Trpc6 Transient receptor potential Ca2+ channel 6A in Rattus norvegicus

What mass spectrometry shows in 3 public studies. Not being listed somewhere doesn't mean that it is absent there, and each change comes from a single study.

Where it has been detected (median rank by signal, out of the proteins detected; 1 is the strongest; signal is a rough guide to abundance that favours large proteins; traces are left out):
• frontal cortex — rank 3600 of 6700 (1 study)

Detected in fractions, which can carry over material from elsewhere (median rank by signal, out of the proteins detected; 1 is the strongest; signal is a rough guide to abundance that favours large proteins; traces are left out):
• cortical neurons, cell surface — rank 210 of 830 (1 study)

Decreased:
• NHE6 knockout vs wild type [hippocampus of 8.5-month-old male rats]: 1.4-fold (n=7)